**Drosophila melanogaster Dmel\CG6409 – GH07049p**

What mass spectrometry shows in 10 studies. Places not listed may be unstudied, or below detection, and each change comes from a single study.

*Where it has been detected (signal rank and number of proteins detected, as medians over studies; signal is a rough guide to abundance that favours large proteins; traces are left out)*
* prepupa; no. 880 of 6900 (1 study)
* whole body; no. 1200 of 4300 (2 studies, 120 to 2200)
* larva; no. 1700 of 5100 (2 studies, 1100 to 2300)
* head; no. 1700 of 5300 (3 studies, 260 to 2500)
* female reproductive tract; no. 990 of 1700 (1 study)
* testis; no. 2400 of 5700 (1 study)

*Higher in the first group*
* POLγ exonuclease-deficient mtDNA mutator vs tamas wild-type control — whole third instar Drosophila melanogaster larvae — 2× (n=4)

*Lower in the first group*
* P. entomophila infection (6 h) vs uninfected — dissected guts of adult male Drosophila melanogaster — 2.4× (n=5)
* P. entomophila infection (16 h) vs uninfected — dissected guts of adult male Drosophila melanogaster — 2.1× (n=5)
* heterozygous dilp1 mutation vs mtDNA mutator alone — whole third instar Drosophila melanogaster larvae — 1.5× (n=4)

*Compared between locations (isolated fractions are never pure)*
* jump muscle vs flight muscle — Drosophila melanogaster — 1.8× higher (n=2)